Gallus gallus RYR2, Ryanodine receptor 2 [F1NLZ9]

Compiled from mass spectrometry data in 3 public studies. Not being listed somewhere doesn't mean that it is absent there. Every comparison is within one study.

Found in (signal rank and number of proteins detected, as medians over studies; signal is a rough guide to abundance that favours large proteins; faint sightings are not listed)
- breast muscle | rank 460 of 1300 (1 study)
- brain | rank 1100 of 6300 (1 study)

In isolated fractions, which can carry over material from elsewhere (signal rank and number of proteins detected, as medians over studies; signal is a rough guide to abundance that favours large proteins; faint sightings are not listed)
- pectoralis major muscle, sarcoplasmic reticulum | rank 340 of 1700 (1 study)